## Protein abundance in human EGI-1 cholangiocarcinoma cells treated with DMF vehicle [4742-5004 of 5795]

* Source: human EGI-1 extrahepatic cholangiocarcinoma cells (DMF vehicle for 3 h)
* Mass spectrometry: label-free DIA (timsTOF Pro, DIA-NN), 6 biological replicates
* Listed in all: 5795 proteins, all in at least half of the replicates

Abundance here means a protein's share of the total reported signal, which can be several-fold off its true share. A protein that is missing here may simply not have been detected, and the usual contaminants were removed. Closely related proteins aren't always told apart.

Nitric oxide-associated protein 1 (NOA1): 22 ppm; Sorting nexin-12 (SNX12): 22 ppm; Kin of IRRE-like protein 1 (KIRREL1): 22 ppm; Immunoglobulin superfamily member 8 (IGSF8): 22 ppm; Ceramide-1-phosphate transfer protein (CPTP): 22 ppm; Sideroflexin-4 (SFXN4): 22 ppm, found in 5 of 6; E3 SUMO-protein ligase CBX4 (CBX4): 21 ppm; Small ribosomal subunit protein uS3m (MRPS24): 21 ppm; Solute carrier family 25 member 32 (SLC25A32): 21 ppm; GMP reductase 1 (GMPR): 21 ppm, found in 5 of 6; Inhibitor of nuclear factor kappa-B kinase subunit alpha (CHUK): 21 ppm; Sororin (CDCA5): 21 ppm; Small glutamine-rich tetratricopeptide repeat-containing protein beta (SGTB): 21 ppm, found in 5 of 6; Trafficking protein particle complex subunit 2 (TRAPPC2/TRAPPC2B): 21 ppm, found in 5 of 6; TBC1 domain family member 10B (TBC1D10B): 21 ppm; Splicing factor Cactin (CACTIN): 21 ppm; Myotubularin-related protein 12 (MTMR12): 21 ppm; Zinc finger protein 346 (ZNF346): 21 ppm; Cytoplasmic tRNA 2-thiolation protein 2 (CTU2): 21 ppm; Integrator complex subunit 7 (INTS7): 21 ppm.
Nuclear pore membrane glycoprotein 210 (NUP210): 21 ppm; Mid1-interacting protein 1 (MID1IP1): 21 ppm; Vacuolar protein sorting-associated protein 33B (VPS33B): 21 ppm; Leucine--tRNA ligase, mitochondrial (LARS2): 21 ppm; Sharpin (SHARPIN): 21 ppm; Gem-associated protein 7 (GEMIN7): 21 ppm; DDB1- and CUL4-associated factor 1 (DCAF1): 21 ppm; BRCA1-associated protein (BRAP): 21 ppm; Lysine-specific demethylase 5A (KDM5A): 21 ppm, found in 5 of 6; Tyrosine-protein kinase SYK (SYK): 21 ppm; Pre-mRNA-splicing factor SYF2 (SYF2): 21 ppm; tRNA-splicing endonuclease subunit Sen15 (TSEN15): 21 ppm, found in 5 of 6; RNA N(6)-adenosine-methyltransferase METTL16 (METTL16): 21 ppm, found in 5 of 6; Phosphatidylinositol 3,4,5-trisphosphate 5-phosphatase 1 (INPP5D): 21 ppm; Autophagy-related protein 101 (ATG101): 21 ppm; Phosphatidylinositol 5-phosphate 4-kinase type-2 beta (PIP4K2B): 21 ppm; Mediator of RNA polymerase II transcription subunit 13 (MED13): 21 ppm; Sister chromatid cohesion protein DCC1 (DSCC1): 21 ppm; BTB/POZ domain-containing adapter for CUL3-mediated RhoA degradation protein 3 (KCTD10): 21 ppm; Protocadherin Fat 1 (FAT1): 21 ppm.
DNA polymerase epsilon catalytic subunit A (POLE): 21 ppm; Platelet-activating factor acetylhydrolase 2, cytoplasmic (PAFAH2): 21 ppm; Protein MIS12 homolog (MIS12): 21 ppm, found in 4 of 6; Metastasis-associated in colon cancer protein 1 (MACC1): 21 ppm; Adenylyltransferase and sulfurtransferase MOCS3 (MOCS3): 21 ppm; WW domain-binding protein 4 (WBP4): 21 ppm; Tyrosine-protein phosphatase non-receptor type 6 (PTPN6): 21 ppm; 5-cytosine rRNA methyltransferase NSUN4 (NSUN4): 21 ppm; Microprocessor complex subunit DGCR8 (DGCR8): 21 ppm; UDP-N-acetylglucosamine--dolichyl-phosphate N-acetylglucosaminephosphotransferase (DPAGT1): 21 ppm; Pantothenate kinase 3 (PANK3): 21 ppm; Mediator of RNA polymerase II transcription subunit 18 (MED18): 21 ppm; Serine/threonine-protein kinase VRK3 (VRK3): 21 ppm, found in 5 of 6; Serum amyloid A-1 protein (SAA1): 21 ppm, found in 5 of 6; Mitochondrial import inner membrane translocase subunit Tim10 B (TIMM10B): 21 ppm; PRKCA-binding protein (PICK1): 21 ppm, found in 5 of 6; ER degradation-enhancing alpha-mannosidase-like protein 3 (EDEM3): 21 ppm; Vacuolar protein sorting-associated protein 18 homolog (VPS18): 21 ppm; Isochorismatase domain-containing protein 2 (ISOC2): 21 ppm; Sorting nexin-7 (SNX7): 21 ppm.
Antiviral innate immune response effector IFIT1 (IFIT1): 21 ppm; Fatty-acid amide hydrolase 1 (FAAH): 21 ppm; Probable RNA-binding protein EIF1AD (EIF1AD): 21 ppm; Cytochrome c oxidase subunit 6B1 (COX6B1): 21 ppm; Histone acetyltransferase KAT7 (KAT7): 21 ppm; F-box/WD repeat-containing protein 5 (FBXW5): 20 ppm; Mediator of RNA polymerase II transcription subunit 14 (MED14): 20 ppm; Poly [ADP-ribose] polymerase 2 (PARP2): 20 ppm; E3 ubiquitin-protein ligase TRIM56 (TRIM56): 20 ppm; Probable E3 ubiquitin-protein ligase DTX2 (DTX2): 20 ppm; MAU2 chromatid cohesion factor homolog (MAU2): 20 ppm; Rap1 GTPase-activating protein 2 (RAP1GAP2): 20 ppm; F-box/WD repeat-containing protein 9 (FBXW9): 20 ppm; Ferrochelatase, mitochondrial (FECH): 20 ppm; Pentatricopeptide repeat-containing protein 1, mitochondrial (PTCD1): 20 ppm; Lipid droplet assembly factor 1 (LDAF1): 20 ppm; Membrane-associated tyrosine- and threonine-specific cdc2-inhibitory kinase (PKMYT1): 20 ppm; NADH dehydrogenase [ubiquinone] 1 beta subcomplex subunit 7 (NDUFB7): 20 ppm; Tight junction protein ZO-3 (TJP3): 20 ppm; Breast cancer metastasis-suppressor 1 (BRMS1): 20 ppm.
Putative GTP-binding protein 6 (GTPBP6): 20 ppm; Ubiquitin-conjugating enzyme E2 B (UBE2B): 20 ppm, found in 5 of 6; Diacylglycerol kinase epsilon (DGKE): 20 ppm; Syntaxin-binding protein 4 (STXBP4): 20 ppm; FAD synthase (FLAD1): 20 ppm; WD repeat-containing protein 54 (WDR54): 20 ppm; SRSF protein kinase 2 (SRPK2): 20 ppm; RNA polymerase II subunit A C-terminal domain phosphatase (CTDP1): 20 ppm; Transport and Golgi organization protein 6 homolog (TANGO6): 20 ppm; Fanconi anemia group A protein (FANCA): 20 ppm; WD repeat domain phosphoinositide-interacting protein 2 (WIPI2): 20 ppm; 12S rRNA N(4)-cytidine methyltransferase METTL15 (METTL15): 20 ppm; Mitochondrial peptide methionine sulfoxide reductase (MSRA): 20 ppm; NADH dehydrogenase [ubiquinone] 1 beta subcomplex subunit 3 (NDUFB3): 20 ppm; Histone deacetylase 7 (HDAC7): 20 ppm; Glutamyl-tRNA(Gln) amidotransferase subunit A, mitochondrial (QRSL1): 20 ppm, found in 5 of 6; Dedicator of cytokinesis protein 6 (DOCK6): 20 ppm; UPF0669 protein C6orf120 (C6orf120): 20 ppm; RNA exonuclease 4 (REXO4): 20 ppm; Autophagy-related protein 13 (ATG13): 20 ppm.
RNA polymerase I-specific transcription initiation factor RRN3 (RRN3): 20 ppm; Scinderin (SCIN): 20 ppm; Angiogenic factor with G patch and FHA domains 1 (AGGF1): 20 ppm; Glycerol-3-phosphate dehydrogenase 1-like protein (GPD1L): 20 ppm; Protein phosphatase 1 regulatory subunit 12C (PPP1R12C): 20 ppm; Anaphase-promoting complex subunit 2 (ANAPC2): 20 ppm; Acyl-coenzyme A thioesterase MBLAC2 (MBLAC2): 20 ppm; Sigma intracellular receptor 2 (TMEM97): 20 ppm, found in 3 of 6; Phosphorylase b kinase regulatory subunit alpha, skeletal muscle isoform (PHKA1): 20 ppm; HLA class I histocompatibility antigen, alpha chain E (HLA-E): 20 ppm; Sodium-driven chloride bicarbonate exchanger (SLC4A10): 20 ppm, found in 4 of 6; Protein deacetylase HDAC6 (HDAC6): 20 ppm; Archaemetzincin-2 (AMZ2): 20 ppm; RAD51-associated protein 1 (RAD51AP1): 20 ppm; Riboflavin kinase (RFK): 20 ppm; Cyclin-dependent kinase inhibitor 1C (CDKN1C): 20 ppm; Torsin-4A (TOR4A): 20 ppm; Protein GPR107 (GPR107): 20 ppm; Polypeptide N-acetylgalactosaminyltransferase 6 (GALNT6): 20 ppm; Hsp90 co-chaperone Cdc37-like 1 (CDC37L1): 20 ppm.
Cyclic AMP-dependent transcription factor ATF-7 (ATF7): 20 ppm; Nucleoporin NUP42 (NUP42): 20 ppm; NmrA-like family domain-containing protein 1 (NMRAL1): 20 ppm; PH-interacting protein (PHIP): 20 ppm; Receptor-interacting serine/threonine-protein kinase 3 (RIPK3): 20 ppm; Solute carrier family 12 member 4 (SLC12A4): 20 ppm, found in 5 of 6; F-BAR and double SH3 domains protein 1 (FCHSD1): 20 ppm, found in 5 of 6; FAST kinase domain-containing protein 5, mitochondrial (FASTKD5): 20 ppm; Lysophospholipid acyltransferase LPCAT4 (LPCAT4): 20 ppm; General transcription factor IIH subunit 3 (GTF2H3): 20 ppm; Dystroglycan 1 (DAG1): 20 ppm; Histone PARylation factor 1 (HPF1): 20 ppm; F-box only protein 28 (FBXO28): 20 ppm; CUE domain-containing protein 1 (CUEDC1): 20 ppm; Activating signal cointegrator 1 (TRIP4): 20 ppm; TBC1 domain family member 22A (TBC1D22A): 20 ppm; F-box only protein 9 (FBXO9): 20 ppm; Disks large homolog 5 (DLG5): 20 ppm; Eukaryotic elongation factor 2 kinase (EEF2K): 20 ppm; Ras-related protein Rab-3D (RAB3D): 20 ppm.
Patatin-like phospholipase domain-containing protein 2 (PNPLA2): 20 ppm; Protein PRRC2B (PRRC2B): 20 ppm; Protein timeless homolog (TIMELESS): 20 ppm; Ubiquitin-like protein 7 (UBL7): 20 ppm; Actin-related protein 5 (ACTR5): 20 ppm; Ubiquitin carboxyl-terminal hydrolase 25 (USP25): 20 ppm; Solute carrier family 35 member F2 (SLC35F2): 20 ppm; Large ribosomal subunit protein mL55 (MRPL55): 20 ppm; Golgi reassembly-stacking protein 1 (GORASP1): 20 ppm; Autophagy-related protein 16-1 (ATG16L1): 19 ppm; Tetraspanin-14 (TSPAN14): 19 ppm; STAGA complex 65 subunit gamma (SUPT7L): 19 ppm; Elongin-A (ELOA): 19 ppm; Segment polarity protein dishevelled homolog DVL-1 (DVL1): 19 ppm; Inositol hexakisphosphate and diphosphoinositol-pentakisphosphate kinase 2 (PPIP5K2): 19 ppm; Protein Smaug homolog 1 (SAMD4A): 19 ppm; Gamma-enolase (ENO2): 19 ppm; Oxysterol-binding protein-related protein 1 (OSBPL1A): 19 ppm; Phospholipid-transporting ATPase IF (ATP11B): 19 ppm; Cobalamin trafficking protein CblD (MMADHC): 19 ppm.
E3 ubiquitin-protein ligase RNF149 (RNF149): 19 ppm; Intraflagellar transport protein 27 homolog (IFT27): 19 ppm; Mitochondrial inner membrane m-AAA protease component paraplegin (SPG7): 19 ppm; Peptidyl-tRNA hydrolase (PTRH1): 19 ppm; Formin-like protein 2 (FMNL2): 19 ppm; Cullin-4B (CUL4B): 19 ppm; DNA repair protein RAD51 homolog 1 (RAD51): 19 ppm; NADH dehydrogenase [ubiquinone] 1 subunit C2 (NDUFC2): 19 ppm, found in 5 of 6; ADP-ribosylation factor-related protein 1 (ARFRP1): 19 ppm, found in 5 of 6; Stromal membrane-associated protein 2 (SMAP2): 19 ppm; LYR motif-containing protein 4 (LYRM4): 19 ppm; Cytosolic iron-sulfur assembly component 3 (CIAO3): 19 ppm; rRNA N(6)-adenosine-methyltransferase ZCCHC4 (ZCCHC4): 19 ppm, found in 4 of 6; Bridge-like lipid transfer protein family member 2 (BLTP2): 19 ppm; Mitotic deacetylase-associated SANT domain protein (MIDEAS): 19 ppm; S1 RNA-binding domain-containing protein 1 (SRBD1): 19 ppm; MAP kinase-interacting serine/threonine-protein kinase 1 (MKNK1): 19 ppm; Leucine-rich repeat protein SHOC-2 (SHOC2): 19 ppm; Centrosomal protein 43 (CEP43): 19 ppm; Rho-related GTP-binding protein RhoF (RHOF): 19 ppm.
Muscleblind-like protein 2 (MBNL2): 19 ppm, found in 5 of 6; LIM domain-containing protein 1 (LIMD1): 19 ppm; Zinc finger CCCH-type antiviral protein 1-like (ZC3HAV1L): 19 ppm; Next to BRCA1 gene 1 protein (NBR1): 19 ppm; Dol-P-Glc:Glc(2)Man(9)GlcNAc(2)-PP-Dol alpha-1,2-glucosyltransferase (ALG10): 19 ppm; Cdc42 effector protein 2 (CDC42EP2): 19 ppm; Secernin-3 (SCRN3): 19 ppm; N(6)-adenosine-methyltransferase non-catalytic subunit METTL14 (METTL14): 19 ppm; Kinesin-like protein KIF20B (KIF20B): 19 ppm; SURP and G-patch domain-containing protein 2 (SUGP2): 19 ppm; Pre-mRNA-splicing factor 18 (PRPF18): 19 ppm; Proto-oncogene c-Rel (REL): 19 ppm; Centrosomal protein of 44 kDa (CEP44): 19 ppm; Caskin-2 (CASKIN2): 19 ppm; Syntaxin-3 (STX3): 19 ppm, found in 5 of 6; Mitochondrial ornithine transporter 1 (SLC25A15): 19 ppm; Casein kinase I isoform gamma-3 (CSNK1G3): 19 ppm; Rho guanine nucleotide exchange factor 28 (ARHGEF28): 19 ppm, found in 5 of 6; E3 ubiquitin-protein ligase KCMF1 (KCMF1): 19 ppm; Tumor necrosis factor receptor superfamily member 21 (TNFRSF21): 19 ppm.
Peroxisomal membrane protein 11B (PEX11B): 19 ppm; 40-kDa huntingtin-associated protein (F8A1): 19 ppm; Fos-related antigen 1 (FOSL1): 19 ppm; DNA repair protein complementing XP-A cells (XPA): 19 ppm; E3 ubiquitin-protein ligase DTX3L (DTX3L): 19 ppm; Transcription factor Dp-1 (TFDP1): 19 ppm; Ethanolamine kinase 1 (ETNK1): 19 ppm; SH3KBP1-binding protein 1 (SHKBP1): 19 ppm; 2-methoxy-6-polyprenyl-1,4-benzoquinol methylase, mitochondrial (COQ5): 19 ppm; Cell division control protein 45 homolog (CDC45): 19 ppm; Mucin-4 (MUC4): 19 ppm; Dual specificity tyrosine-phosphorylation-regulated kinase 1A (DYRK1A): 19 ppm; Pseudouridylate synthase TRUB2, mitochondrial (TRUB2): 19 ppm; Phosphoprotein associated with glycosphingolipid-enriched microdomains 1 (PAG1): 19 ppm, found in 5 of 6; Anaphase-promoting complex subunit 5 (ANAPC5): 19 ppm; Biogenesis of lysosome-related organelles complex 1 subunit 4 (BLOC1S4): 19 ppm, found in 5 of 6; ARF GTPase-activating protein GIT2 (GIT2): 18 ppm, found in 5 of 6; Ubiquinol-cytochrome c reductase complex assembly factor 2 (UQCC2): 18 ppm, found in 5 of 6; Glucose-6-phosphate exchanger SLC37A4 (SLC37A4): 18 ppm; Splicing factor, arginine/serine-rich 19 (SCAF1): 18 ppm.
Cell division cycle-associated protein 2 (CDCA2): 18 ppm; Acyl-CoA:lysophosphatidylglycerol acyltransferase 1 (LPGAT1): 18 ppm; N-acetyllactosaminide beta-1,3-N-acetylglucosaminyltransferase 2 (B3GNT2): 18 ppm, found in 5 of 6; Echinoderm microtubule-associated protein-like 3 (EML3): 18 ppm; Tonsoku-like protein (TONSL): 18 ppm; Small ribosomal subunit protein bS6m (MRPS6): 18 ppm; LanC-like protein 2 (LANCL2): 18 ppm; Mitotic-spindle organizing protein 2A (MZT2A): 18 ppm; Peroxisomal targeting signal 1 receptor (PEX5): 18 ppm; Exocyst complex component 2 (EXOC2): 18 ppm; Caspase-2 (CASP2): 18 ppm; tRNA-dihydrouridine(16/17) synthase [NAD(P)(+)]-like (DUS1L): 18 ppm; Exopolyphosphatase PRUNE1 (PRUNE1): 18 ppm, found in 5 of 6; Protein TASOR 2 (TASOR2): 18 ppm; Ubiquitin carboxyl-terminal hydrolase 34 (USP34): 18 ppm; Sulfate transporter (SLC26A2): 18 ppm; DNA-directed RNA polymerase III subunit RPC3 (POLR3C): 18 ppm; HAUS augmin-like complex subunit 2 (HAUS2): 18 ppm; Lysine-specific demethylase 3A (KDM3A): 18 ppm; Serine/threonine-protein phosphatase 2B catalytic subunit beta isoform (PPP3CB): 18 ppm, found in 5 of 6.
Tyrosine-protein phosphatase non-receptor type 3 (PTPN3): 18 ppm; Anoctamin-6 (ANO6): 18 ppm; Gamma-taxilin (TXLNG): 18 ppm; Claudin domain-containing protein 1 (CLDND1): 18 ppm; Ganglioside GM2 activator (GM2A): 18 ppm; Phosphatidylinositol 4,5-bisphosphate 3-kinase catalytic subunit alpha isoform (PIK3CA): 18 ppm; Mitochondrial tRNA-specific 2-thiouridylase 1 (TRMU): 18 ppm, found in 5 of 6; Syntaxin-10 (STX10): 18 ppm; A-kinase anchor protein 10, mitochondrial (AKAP10): 18 ppm, found in 5 of 6; Bromodomain adjacent to zinc finger domain protein 2A (BAZ2A): 18 ppm; Transmembrane protein 70, mitochondrial (TMEM70): 18 ppm, found in 5 of 6; Transcriptional regulator protein Pur-beta (PURB): 18 ppm; Transcription intermediary factor 1-alpha (TRIM24): 18 ppm; Target of rapamycin complex 2 subunit MAPKAP1 (MAPKAP1): 18 ppm, found in 5 of 6; Transcription factor YY2 (YY2): 18 ppm, found in 5 of 6; Pogo transposable element with KRAB domain (POGK): 18 ppm; Speckle targeted PIP5K1A-regulated poly(A) polymerase (TUT1): 18 ppm; Ubiquinone biosynthesis protein COQ9, mitochondrial (COQ9): 18 ppm; Homer protein homolog 1 (HOMER1): 18 ppm; Ribonucleoprotein PTB-binding 2 (RAVER2): 18 ppm.
Dual specificity protein phosphatase 23 (DUSP23): 18 ppm; Transcription factor AP-4 (TFAP4): 18 ppm; Arginyl-tRNA--protein transferase 1 (ATE1): 18 ppm.